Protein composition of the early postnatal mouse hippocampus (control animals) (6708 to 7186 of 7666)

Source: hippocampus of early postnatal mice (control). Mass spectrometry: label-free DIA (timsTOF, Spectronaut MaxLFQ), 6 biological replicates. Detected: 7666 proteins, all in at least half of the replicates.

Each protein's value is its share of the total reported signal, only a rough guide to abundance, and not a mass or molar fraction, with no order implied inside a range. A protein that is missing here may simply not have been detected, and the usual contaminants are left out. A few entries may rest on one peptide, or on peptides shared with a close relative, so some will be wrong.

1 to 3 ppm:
Symbol	Protein name
Abcc4	ATP-binding cassette sub-family C member 4
Actr8	Actin-related protein 8
Adcyap1	Pituitary adenylate cyclase-activating polypeptide
Adprm	Manganese-dependent ADP-ribose/CDP-alcohol diphosphatase
Afg2a	ATPase family gene 2 protein homolog A
Afp	Alpha-fetoprotein
Agbl4	Cytosolic carboxypeptidase 6
Ago3	Protein argonaute-3
Aifm2	Ferroptosis suppressor protein 1
Akap13	A-kinase anchor protein 13
Alkbh5	RNA demethylase ALKBH5
Alkbh8	tRNA (carboxymethyluridine(34)-5-O)-methyltransferase ALKBH8
Ankrd39	Ankyrin repeat domain-containing protein 39
Ankrd63	Ankyrin repeat domain-containing protein 63
Ap1ar	Adaptor-related protein complex 1-associated regulatory protein
Apod	Apolipoprotein D
Arc	Activity-regulated cytoskeleton-associated protein
Arl13b	ADP-ribosylation factor-like protein 13B
Arln	Sarcoplasmic/endoplasmic reticulum calcium ATPase regulator ARLN
Art4	Ecto-ADP-ribosyltransferase 4
Ascc1	Activating signal cointegrator 1 complex subunit 1
Asic2	Acid-sensing ion channel 2
Atn1	Atrophin-1
Azi2	5-azacytidine-induced protein 2
B9d2	B9 domain-containing protein 2
Bbs7	BBSome complex member BBS7
BC004004	Bombesin receptor-activated protein C6orf89 homolog
Bfar	Bifunctional apoptosis regulator
Bin3	Bridging integrator 3
Bltp2	Bridge-like lipid transfer protein family member 2
Bok	Bcl-2-related ovarian killer protein
Bola3	BolA-like protein 3
Brd8	Bromodomain-containing protein 8
Calcrl	Calcitonin gene-related peptide type 1 receptor
Cbln2	Cerebellin-2
Cbx8	Chromobox protein homolog 8
Ccdc149	Coiled-coil domain-containing 149
Ccdc184	Coiled-coil domain-containing protein 184
Cd82	CD82 antigen
Cdc26	Anaphase-promoting complex subunit CDC26
Cdc42se2	CDC42 small effector protein 2
Cdh18	Cadherin 18
Cemip	Cell migration-inducing and hyaluronan-binding protein
Cep97	Centrosomal protein of 97 kDa
Chchd7	Coiled-coil-helix-coiled-coil-helix domain-containing protein 7
Chd2	Chromodomain-helicase-DNA-binding protein 2
Chrna4	Neuronal acetylcholine receptor subunit alpha-4
Clcn5	H(+)/Cl(-) exchange transporter 5
Clcn7	H(+)/Cl(-) exchange transporter 7
Cldn10	Claudin-10
Clk3	Dual specificity protein kinase CLK3
Cmc2	COX assembly mitochondrial protein 2 homolog
Cmc4	Cx9C motif-containing protein 4
Cnih3	Protein cornichon homolog 3
Cntnap5c	Contactin-associated protein like 5-3
Cobl	Protein cordon-bleu
Cog8	Conserved oligomeric Golgi complex subunit 8
Col25a1	Collagen alpha-1(XXV) chain
Coprs	Coordinator of PRMT5 and differentiation stimulator
Coq7	NADPH-dependent 3-demethoxyubiquinone 3-hydroxylase, mitochondrial
Cox11	Cytochrome c oxidase assembly protein COX11, mitochondrial
Csl	Citrate synthase
Cuedc1	CUE domain-containing protein 1
Cyb5r4	Cytochrome b5 reductase 4
Cybrd1	Plasma membrane ascorbate-dependent reductase CYBRD1
Dbr1	Lariat debranching enzyme
Ddx47	Probable ATP-dependent RNA helicase DDX47
Dennd6a	Protein DENND6A
Dennd6b	Protein DENND6B
Dhrs11	Dehydrogenase/reductase SDR family member 11
Dhx16	RNA helicase
Dimt1	Dimethyladenosine transferase
Dmap1	DNA methyltransferase 1-associated protein 1
Dnajb8	DnaJ homolog subfamily B member 8
Dnajc17	DnaJ homolog subfamily C member 17
Dnph1	5-hydroxymethyl-dUMP N-hydrolase
Dock2	Dedicator of cytokinesis protein 2
Dph5	Diphthine methyl ester synthase
Dstyk	Dual serine/threonine and tyrosine protein kinase
Dtnbp1	Dysbindin
Dxo	Decapping and exoribonuclease protein
Dyrk2	Dual specificity tyrosine-phosphorylation-regulated kinase 2
Ecd	Protein ecdysoneless homolog
Elac1	Zinc phosphodiesterase ELAC protein 1
Entpd5	Ectonucleoside triphosphate diphosphohydrolase 5
Eral1	GTPase Era, mitochondrial
Esrra	Steroid hormone receptor ERR1
Etl4	Enhancer trap locus 4
Evi5	Ecotropic viral integration site 5 protein
Exosc2	Exosome complex component RRP4
Extl3	Exostosin-like 3
Fam217b	Family with sequence similarity 217, member B
Fbxl2	F-box/LRR-repeat protein 2
Fbxo24	F-box only protein 24
Fchsd1	F-BAR and double SH3 domains protein 1
Flywch1	FLYWCH-type zinc finger-containing protein 1
Foxred2	FAD-dependent oxidoreductase domain-containing protein 2
Fuca2	Plasma alpha-L-fucosidase
Fzd3	Frizzled-3
Galnt9	Polypeptide N-acetylgalactosaminyltransferase
Gcc1	GRIP and coiled-coil domain-containing protein 1
Gemin8	Gem-associated protein 8
Gid4	Glucose-induced degradation protein 4 homolog
Gle1	mRNA export factor GLE1
Glrb	Glycine receptor subunit beta
Gm1604b	Gene model 1604B, (NCBI)
Golim4	Golgi integral membrane protein 4
Golm1	Golgi membrane protein 1
Gon7	EKC/KEOPS complex subunit GON7
Gpatch11	G patch domain-containing protein 11
Gpbp1	Vasculin
Gprin2	G protein-regulated inducer of neurite outgrowth 2
Grin2d	Glutamate receptor ionotropic, NMDA 2D
Grpel2	GrpE protein homolog 2, mitochondrial
Grtp1	Growth hormone-regulated TBC protein 1
Gtf2a2	Transcription initiation factor IIA subunit 2
Gtf2h4	General transcription factor IIH subunit 4
H6pd	GDH/6PGL endoplasmic bifunctional protein
Higd1b	HIG1 domain family member 1B
Hk3	Hexokinase-3
Hkdc1	Hexokinase HKDC1
Hrh1	Histamine H1 receptor
Hunk	Hormonally up-regulated neu tumor-associated kinase
Ifi47	GTP-binding protein
Ifngr2	Ifngr2 protein
Ift20	Intraflagellar transport protein 20 homolog
Ift25	Intraflagellar transport protein 25 homolog
Inpp4b	Type II inositol 3,4-bisphosphate 4-phosphatase
Ints10	Integrator complex subunit 10
Ints12	Integrator complex subunit 12
Ireb2	Iron-responsive element-binding protein 2
Jmjd6	Bifunctional arginine demethylase and lysyl-hydroxylase JMJD6
Jtb	Protein JTB
Jund	Transcription factor JunD
Kcnc3	Voltage-gated potassium channel KCNC3
Kcnj9	G protein-activated inward rectifier potassium channel 3
Kcnk1	Potassium channel subfamily K member 1
Kcnn3	Small conductance calcium-activated potassium channel protein 3
Kcnt2	Potassium channel subfamily T member 2
Kctd2	BTB/POZ domain-containing protein KCTD2
Kif13a	Kinesin-like protein KIF13A
Kif13b	Kinesin family member 13B
Krit1	Krev interaction trapped protein 1
Ldhd	Probable D-lactate dehydrogenase, mitochondrial
Lgals3	Galectin-3
Lhcgr	Lutropin-choriogonadotropic hormone receptor
Lifr	Leukemia inhibitory factor receptor
Lpcat2	Lysophosphatidylcholine acyltransferase 2
Lrp6	Low-density lipoprotein receptor-related protein 6
Lrrc4	Leucine-rich repeat-containing protein 4
Lsg1	Large subunit GTPase 1 homolog
Luzp2	Leucine zipper protein 2
Lyar	Cell growth-regulating nucleolar protein
Lyrm9	LYR motif-containing protein 9
Mapkbp1	Mitogen-activated protein kinase-binding protein 1
Mcm3	DNA replication licensing factor MCM3
Mcm5	DNA replication licensing factor MCM5
Mcoln1	Mucolipin-1
Med23	Mediator of RNA polymerase II transcription subunit 23
Med25	Mediator of RNA polymerase II transcription subunit 25
Med27	Mediator of RNA polymerase II transcription subunit 27
Mex3c	RNA-binding E3 ubiquitin-protein ligase MEX3C
Mgat2	Alpha-1,6-mannosyl-glycoprotein 2-beta-N-acetylglucosaminyltransferase
Minar2	Major intrinsically disordered NOTCH2-binding receptor 1-like homolog
Mme	Neprilysin
Mnat1	CDK-activating kinase assembly factor MAT1
Mre11	Double-strand break repair protein MRE11
Mrm2	rRNA methyltransferase 2, mitochondrial
Mrpl52	Large ribosomal subunit protein mL52
Mtcl1	Microtubule cross-linking factor 1
Mtmr10	Myotubularin-related protein 10
N4bp1	NEDD4-binding protein 1
Nab2	NGFI-A-binding protein 2
Ncf1	Neutrophil cytosol factor 1
Nde1	Nuclear distribution protein nudE homolog 1
Ndfip2	NEDD4 family-interacting protein 2
Ndst1	Bifunctional heparan sulfate N-deacetylase/N-sulfotransferase 1
Neu3	Sialidase-3
Nfya	Nuclear transcription factor Y subunit alpha
Ngfr	Tumor necrosis factor receptor superfamily member 16
Nifk	MKI67 FHA domain-interacting nucleolar phosphoprotein
Ninj1	Ninjurin-1
Nmnat2	Nicotinamide/nicotinic acid mononucleotide adenylyltransferase 2
Npr2	Atrial natriuretic peptide receptor 2
Npy1r	Neuropeptide Y receptor type 1
Nsd3	Histone-lysine N-methyltransferase NSD3
Olfml3	Olfactomedin-like protein 3
Oprm1	Mu-type opioid receptor
Orai2	Protein orai-2
Osbpl7	Oxysterol-binding protein
Osmr	Oncostatin-M-specific receptor subunit beta
Ostm1	Osteopetrosis-associated transmembrane protein 1
Otub2	Ubiquitin thioesterase OTUB2
P10404	MLV-related proviral Env polyprotein
P2ry12	P2Y purinoceptor 12
Paip2b/Paip2	Polyadenylate-binding protein-interacting protein 2B
Pank1	Pantothenate kinase 1
Papss2	Bifunctional 3'-phosphoadenosine 5'-phosphosulfate synthase 2
Pard3	Partitioning defective 3 homolog
Pcdhgb1	Protocadherin gamma B1
Pcnx3	Pecanex-like protein 3
Pde1c	Dual specificity calcium/calmodulin-dependent 3',5'-cyclic nucleotide phosphodiesterase 1C
Pdia5	Protein disulfide-isomerase A5
Pdlim2	PDZ and LIM domain protein 2
Pdp2	[Pyruvate dehydrogenase [acetyl-transferring]]-phosphatase 2, mitochondrial
Pdzd2	PDZ domain-containing 2
Pecr	Peroxisomal trans-2-enoyl-CoA reductase
Phf2	Lysine-specific demethylase PHF2
Phkg2	Phosphorylase b kinase gamma catalytic chain, liver/testis isoform
Phlpp2	PH domain leucine-rich repeat-containing protein phosphatase 2
Pigg	GPI ethanolamine phosphate transferase 2
Pigw	Glucosaminyl-phosphatidylinositol-acyltransferase PIGW
Pla2g4e	Cytosolic phospholipase A2 epsilon
Pld4	5'-3' exonuclease PLD4
Plek	Pleckstrin
Plekha2	Pleckstrin homology domain-containing family A member 2
Plekhg1	Pleckstrin homology domain-containing, family G (with RhoGef domain) member 1
Plekho1	Pleckstrin homology domain-containing family O member 1
Pnma2	Paraneoplastic antigen Ma2 homolog
Polr3d	DNA-directed RNA polymerase III subunit RPC4
Pom121	Nuclear envelope pore membrane protein POM 121
Pomgnt1	Protein O-linked-mannose beta-1,2-N-acetylglucosaminyltransferase 1
Pomp	Proteasome maturation protein
Ppt2	Lysosomal thioesterase PPT2
Prelp	Prolargin
Prmt9	Protein arginine N-methyltransferase 9
Prpf18	Pre-mRNA-splicing factor 18
Psenen	Gamma-secretase subunit PEN-2
Ptpn4	Tyrosine-protein phosphatase non-receptor type 4
Pwwp3a	PWWP domain-containing DNA repair factor 3A
Pycard	Apoptosis-associated speck-like protein containing a CARD
Qtrt2	Queuine tRNA-ribosyltransferase accessory subunit 2
Rbm33	RNA-binding protein 33
Rbm7	RNA-binding protein 7
Rcan3	Calcipressin-3
Rgl2	Ral guanine nucleotide dissociation stimulator-like 2
Rgmb	Repulsive guidance molecule B
Rmdn2	Regulator of microtubule dynamics protein 2
Rnase4	Ribonuclease 4
Rnf130	E3 ubiquitin-protein ligase RNF130
Rnf150	RING finger protein 150
Rnft2	RING finger and transmembrane domain-containing protein 2
Rpe	Ribulose-phosphate 3-epimerase
Rpp14	Ribonuclease P protein subunit p14
Rps6ka4	Ribosomal protein S6 kinase alpha-4
Rps6kb2	Ribosomal protein S6 kinase beta-2
S100a9	Protein S100-A9
Sall2	Sal-like protein 2
Samd4a	Protein Smaug homolog 1
Serpinc1	Antithrombin-III
Setd1a	Histone-lysine N-methyltransferase SETD1A
Sgpp1	Sphingosine-1-phosphate phosphatase 1
Sgsm2	Small G protein signaling modulator 2
Sharpin	Sharpin
Shb	SH2 domain-containing adapter protein B
Shc2	SHC-transforming protein 2
Shprh	E3 ubiquitin-protein ligase SHPRH
Sirt4	NAD-dependent protein lipoamidase sirtuin-4, mitochondrial
Slc16a3	Monocarboxylate transporter 4
Slc17a8	Vesicular glutamate transporter 3
Slc25a32	Solute carrier family 25 member 32
Slc25a40	Mitochondrial glutathione transporter SLC25A40
Slc2a8	Solute carrier family 2, facilitated glucose transporter member 8
Slc30a6	Zinc transporter 6
Slc30a7	Zinc transporter 7
Slc4a1ap	Solute carrier family 4 (anion exchanger), member 1, adaptor protein
Slc5a3	Sodium/myo-inositol cotransporter
Slc6a13	Sodium- and chloride-dependent GABA transporter 2
Slc7a6	Y+L amino acid transporter 2
Slc7a6os	Probable RNA polymerase II nuclear localization protein SLC7A6OS
Slc9a8	Sodium/hydrogen exchanger 8
Smarcal1	SWI/SNF-related matrix-associated actin-dependent regulator of chromatin subfamily A-like protein 1
Smurf2	E3 ubiquitin-protein ligase SMURF2
Smyd2	N-lysine methyltransferase SMYD2
Sprn	Shadow of prion protein
Ssx2ip	Afadin- and alpha-actinin-binding protein
St8sia5	Alpha-2,8-sialyltransferase 8E
Stag2	Cohesin subunit SA-2
Stk16	Serine/threonine-protein kinase 16
Supt3	SPT3, SAGA and STAGA complex component
Surf1	Surfeit locus protein 1
Tab3	TGF-beta-activated kinase 1 and MAP3K7-binding protein 3
Tafazzin	Tafazzin
Tapbp	Tapasin
Tbc1d14	TBC1 domain family member 14
Tbc1d16	TBC1 domain family, member 16
Tbc1d20	TBC1 domain family member 20
Tcaf2	TRPM8 channel-associated factor 2
Tfb1m	Dimethyladenosine transferase 1, mitochondrial
Tgfb2	Transforming growth factor beta-2 proprotein
Timm17a	Mitochondrial import inner membrane translocase subunit Tim17-A
Timm21	Mitochondrial import inner membrane translocase subunit Tim21
Tmem108	Transmembrane protein 108
Tmem130	Transmembrane protein 130
Tmem143	Transmembrane protein 143
Tmem145	Transmembrane protein 145
Tmem151b	Transmembrane protein 151B
Tmem165	Putative divalent cation/proton antiporter TMEM165
Tmem181a	Transmembrane protein 181A
Tmem192	Transmembrane protein 192
Tmem223	Transmembrane protein 223
Tmem259	Membralin
Tmem260	Protein O-mannosyl-transferase TMEM260
Tmem87b	Transmembrane protein 87B
Tmem9	Proton-transporting V-type ATPase complex assembly regulator TMEM9
Tmsb15b2	Thymosin beta
Tnk2	Activated CDC42 kinase 1
Tnrc6c	Trinucleotide repeat-containing gene 6C protein
Tox2	TOX high mobility group box family member 2
Tpcn1	Two pore calcium channel protein 1
Traf7	E3 ubiquitin-protein ligase TRAF7
Trim47	E3 ubiquitin-protein ligase TRIM47
Trim56	E3 ubiquitin-protein ligase TRIM56
Trpc4ap	Short transient receptor potential channel 4-associated protein
Tulp3	Tubby-related protein 3
Ube2w	Ubiquitin-conjugating enzyme E2 W
Ubqln3	Ubiquilin-3
Unc5d	Netrin receptor UNC5D
Uqcc3	Ubiquinol-cytochrome-c reductase complex assembly factor 3
Usp38	Ubiquitin carboxyl-terminal hydrolase 38
Usp48	Ubiquitin carboxyl-terminal hydrolase 48
Virma	Protein virilizer homolog
Wbp4	WW domain-binding protein 4
Wdfy2	WD repeat and FYVE domain-containing protein 2
Wdr24	GATOR2 complex protein WDR24
Wls	Protein wntless homolog
Yipf3	Protein YIPF3
Yipf6	Protein YIPF6
Zc3hav1	Zinc finger CCCH-type antiviral protein 1
Zc4h2	Zinc finger C4H2 domain-containing protein
Zgpat	Zinc finger CCCH-type with G patch domain-containing protein
Zhx1	Zinc fingers and homeoboxes protein 1
Znf281	Zinc finger protein 281
Znf346	Zinc finger protein 346

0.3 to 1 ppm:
Symbol	Description
2310061I04Rik	RIKEN cDNA 2310061I04 gene
A430005L14Rik	UPF0688 protein C1orf174 homolog
Abca8b	ABC-type organic anion transporter ABCA8B
Adss1	Adenylosuccinate synthetase isozyme 1
Ankrd13c	Ankyrin repeat domain-containing protein 13C
Arl2bp	ADP-ribosylation factor-like protein 2-binding protein
Asb13	Ankyrin repeat and SOCS box protein 13
Atp11a	Phospholipid-transporting ATPase IH
Bcl9	B-cell CLL/lymphoma 9 protein
Bcl9l	B-cell CLL/lymphoma 9-like protein
Bdnf	Neurotrophic factor BDNF precursor form
Bms1	BMS1 homolog, ribosome assembly protein (Yeast)
C1ql2	Complement C1q-like protein 2
Cartpt	Cocaine- and amphetamine-regulated transcript protein
Cast	Calpastatin
Ccnh	Cyclin-H
Cdk2ap1	Cyclin-dependent kinase 2-associated protein 1
Chat	Choline O-acetyltransferase
Cnih2	Protein cornichon homolog 2
Cnih4	Protein cornichon homolog 4
Cyb561d2	Transmembrane reductase CYB561D2
Ddx25	ATP-dependent RNA helicase DDX25
Deptor	DEP domain-containing mTOR-interacting protein
Dipk1b	Divergent protein kinase domain 1B
Dolk	Dolichol kinase
Dscaml1	Cell adhesion molecule DSCAML1
Dvl2	Segment polarity protein dishevelled homolog DVL-2
Eeig2	EEIG family member 2
Enpp1	Ectonucleotide pyrophosphatase/phosphodiesterase family member 1
Entpd3	Ectonucleoside triphosphate diphosphohydrolase 3
Exosc1	Exosome complex component CSL4
Fam107a	Actin-associated protein FAM107A
Fam13c	Protein FAM13C
Fam210b	Protein FAM210B, mitochondrial
Fbxl4	F-box/LRR-repeat protein 4
Fbxo11	F-box only protein 11
Fbxo38	F-box only protein 38
Foxp1	Forkhead box protein P1
Frmpd1	FERM and PDZ domain-containing protein 1
Fstl5	Follistatin-related protein 5
Ftsj3	pre-rRNA 2'-O-ribose RNA methyltransferase FTSJ3
Gigyf1	GRB10-interacting GYF protein 1
Gm50478	Predicted gene, 50478
Gmip	GEM-interacting protein
Gsg1l	Germ cell-specific gene 1-like protein
Igdcc4	Immunoglobulin superfamily DCC subclass member 4
Itga4	Integrin alpha-4
Josd1	Josephin-1
Kat2a	Histone acetyltransferase KAT2A
Kctd12b	Potassium channel tetramerisation domain-containing 12b
Klhl29	Kelch-like protein 29
Lratd2	LRAT domain-containing 1
Lrrc14	Leucine-rich repeat-containing protein 14
Lum	Lumican
Lyz2	Lysozyme C-2
Maf1	Repressor of RNA polymerase III transcription MAF1 homolog
Map3k20	Mitogen-activated protein kinase kinase kinase 20
Mau2	MAU2 chromatid cohesion factor homolog
Med11	Mediator of RNA polymerase II transcription subunit 11
Med6	Mediator of RNA polymerase II transcription subunit 6
Mepce	7SK snRNA methylphosphate capping enzyme
Met	Hepatocyte growth factor receptor
Mrps18c	Small ribosomal subunit protein bS18m
Mtm1	Myotubularin
Mvp	Major vault protein
Nabp2	SOSS complex subunit B1
Nacc2	Nucleus accumbens-associated protein 2
Naf1	H/ACA ribonucleoprotein complex non-core subunit NAF1
Nckap5l	Nck-associated protein 5-like
Ncoa6	Nuclear receptor coactivator 6
Necab3	N-terminal EF-hand calcium-binding protein 3
Neurl1	E3 ubiquitin-protein ligase NEURL1
Nsd1	Histone-lysine N-methyltransferase, H3 lysine-36 specific
Orai1	Calcium release-activated calcium channel protein 1
Pabpn1	Polyadenylate-binding protein 2
Pde9a	High affinity cGMP-specific 3',5'-cyclic phosphodiesterase 9A
Pdlim3	PDZ and LIM domain protein 3
Pet100	Protein PET100 homolog, mitochondrial
Pex2	Peroxisome biogenesis factor 2
Pex26	Peroxisome assembly protein 26
Pex7	Peroxisomal targeting signal 2 receptor
Phactr2	Phosphatase and actin regulator
Pigu	GPI-anchor transamidase component PIGU
Pno1	RNA-binding protein PNO1
Polr1f	DNA-directed RNA polymerase I subunit RPA43
Ppil2	RING-type E3 ubiquitin-protein ligase PPIL2
Ppp1r3g	Protein phosphatase 1 regulatory subunit 3G
Ptbp3	Polypyrimidine tract-binding protein 3
Ptpru	Receptor-type tyrosine-protein phosphatase U
Pus1	Pseudouridylate synthase 1 homolog
Q9CWB7	Glutaredoxin-like protein C5orf63 homolog
Qpct	Glutaminyl-peptide cyclotransferase
Rangrf	Ran guanine nucleotide release factor
Rbm4b	RNA-binding protein 4B
Rcbtb1	RCC1 and BTB domain-containing protein 1
Rel	Proto-oncogene c-Rel
Rfesd	Rieske domain-containing protein
Rnf146	E3 ubiquitin-protein ligase RNF146
Rnf41	E3 ubiquitin-protein ligase NRDP1
Rngtt	mRNA-capping enzyme
Rxra/Rxrb/Rxrg	Retinoic acid receptor RXR-alpha
Sac3d1	SAC3 domain-containing protein 1
Sema4c	Semaphorin-4C
Serpinb1a	Leukocyte elastase inhibitor A
Sh3bp5	SH3 domain-binding protein 5
Shq1	Protein SHQ1 homolog
Sik2	Serine/threonine-protein kinase SIK2
Slc25a36	Solute carrier family 25 member 36
Slc38a1	Sodium-coupled neutral amino acid symporter 1
Slc7a4	Cationic amino acid transporter 4
Sos2	Son of sevenless homolog 2
Sp3	Transcription factor Sp3
St3gal1	CMP-N-acetylneuraminate-beta-galactosamide-alpha-2,3-sialyltransferase 1
Stoml1	Stomatin-like protein 1
Sulf2	Extracellular sulfatase Sulf-2
Sypl1	Synaptophysin-like protein 1
Syt16	Synaptotagmin-16
Syvn1	E3 ubiquitin-protein ligase synoviolin
Tada1	Transcriptional adapter 1
Tcirg1	V-type proton ATPase subunit a
Tepsin	AP-4 complex accessory subunit Tepsin
Tmem151a	Transmembrane protein 151A
Tmem245	Transmembrane protein 245
Tmem74	Transmembrane protein 74
Tmlhe	Trimethyllysine dioxygenase, mitochondrial
Tph2	Tryptophan 5-hydroxylase 2
Tro	Tro protein
Trub1	Pseudouridylate synthase TRUB1
Tti1	TELO2-interacting protein 1 homolog
Txlng	Gamma-taxilin
Tyw3	tRNA wybutosine-synthesizing protein 3 homolog
Uqcc4	Ubiquinol-cytochrome c reductase complex assembly factor 4
Usp22	Ubiquitin carboxyl-terminal hydrolase 22
Ust	Uronyl 2-sulfotransferase
Vwc2l	von Willebrand factor C domain-containing protein 2-like
Wdr19	WD repeat-containing protein 19
Wdr73	Integrator complex assembly factor WDR73
Wdr75	WD repeat-containing protein 75
Wrap53	Telomerase Cajal body protein 1
Zbtb48	Telomere zinc finger-associated protein
Zfp651	Zinc finger protein 651
Zfp871	Zinc finger protein 871
Zmat3	Zinc finger matrin-type protein 3
Zmynd11	Zinc finger MYND domain-containing protein 11
Znf787	Zinc finger protein 787